# Urine from pig kidneys after 22 h cold storage versus immediate reperfusion, second hour of normothermic perfusion

Pig kidneys were stored in IGL-1 preservation solution on ice for 22 hours, or flushed and used at once as controls. All kidneys were then perfused at body temperature with the animal's own whole blood on an isolated circuit. Urine produced during the second hour of perfusion was compared between the two groups. Prolonged cold storage causes ischemic injury that can impair tubular reabsorption.

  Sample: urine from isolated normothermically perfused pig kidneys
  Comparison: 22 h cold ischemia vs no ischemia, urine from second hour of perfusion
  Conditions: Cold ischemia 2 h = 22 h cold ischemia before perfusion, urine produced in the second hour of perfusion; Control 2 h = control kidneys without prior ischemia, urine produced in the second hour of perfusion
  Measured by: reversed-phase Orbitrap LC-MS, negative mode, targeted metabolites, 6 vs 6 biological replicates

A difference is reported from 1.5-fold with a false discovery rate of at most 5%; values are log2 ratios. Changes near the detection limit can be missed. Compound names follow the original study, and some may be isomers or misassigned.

Of 18 compounds compared, 13 were higher and none lower in “Cold ischemia 2 h” than in “Control 2 h”.

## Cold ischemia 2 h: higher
molecule	log2_fold_change
Serine	+2.0
Threonine	+2.0
Tyrosine	+1.7
Methionine	+1.7
Leucine or Isoleucine	+1.6
Asparagine	+1.6
Phenylalanine	+1.4
Valine	+1.4
Tryptophan	+1.3
Lysine	+1.3
Glycine	+1.3
Proline	+1.3
Glucose	+1.3

Most of the measured amino acids and glucose are higher in urine from cold-stored kidneys. All of these are normally reclaimed from the filtrate by the proximal tubule. The pattern therefore fits reduced tubular reabsorption after cold ischemia.